Pseudomonas aeruginosa PA14_13610, Putative permease component of an ABC-type transpo

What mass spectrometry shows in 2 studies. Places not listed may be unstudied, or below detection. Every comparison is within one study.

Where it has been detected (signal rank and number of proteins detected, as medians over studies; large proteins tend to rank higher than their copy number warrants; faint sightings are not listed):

cultured cells — rank 3000 of 4400 (1 study)

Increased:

6 h vs 1 h of growth — Pseudomonas aeruginosa PA14 liquid cultures — 2× (n=4)

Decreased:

nutrient-replete growth vs 48 h nitrogen starvation — Pseudomonas aeruginosa UCBPP-PA14 cells in MOPS minimal medium — 3.7× (n=4)